# AANATL5 – Arylalkylamine N-acetyltransferase-like 5, Drosophila melanogaster

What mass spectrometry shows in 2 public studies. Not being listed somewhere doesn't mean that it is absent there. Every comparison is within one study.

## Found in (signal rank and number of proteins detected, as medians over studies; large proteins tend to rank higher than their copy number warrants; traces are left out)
- prepupa — no. 3700 of 6900 (1 study)

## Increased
- P. entomophila infection (6 h) vs uninfected — dissected guts of adult male Drosophila melanogaster — 3.8x (n=5)
- P. entomophila infection (16 h) vs uninfected — dissected guts of adult male Drosophila melanogaster — 4.2x (n=5)

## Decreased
- Lsp2 knockdown vs control — Drosophila melanogaster prepupae — 1.6x (n=6)